Arabidopsis thaliana At5g57950 – PDZ domain-containing protein [AT5G57950]

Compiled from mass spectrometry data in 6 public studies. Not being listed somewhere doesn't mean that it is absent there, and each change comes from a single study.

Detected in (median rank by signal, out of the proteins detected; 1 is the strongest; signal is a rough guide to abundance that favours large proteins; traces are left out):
cultured cells — #1300 of 4700 (2 studies, 980 to 1600)
seedling — #3000 of 6100 (3 studies, 1600 to 3300)

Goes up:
72 h white light vs 0 h (etiolated), in whole seedlings of Arabidopsis thaliana Col-0 grown 3 days in the dark: 1.7× (n=3)

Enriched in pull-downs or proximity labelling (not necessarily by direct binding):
RPT4a pull-down vs untagged Col-0 control, both without ATP, in affinity purifications from Arabidopsis thaliana seedlings: quantified only in RPT4a no ATP (n=3)
RPT4b pull-down vs untagged Col-0 control, both without ATP, in affinity purifications from Arabidopsis thaliana seedlings: quantified only in RPT4b no ATP (n=3)
RPT4a pull-down vs untagged Col-0 control, both with ATP, in affinity purifications from Arabidopsis thaliana seedlings: quantified only in RPT4a +ATP (n=3)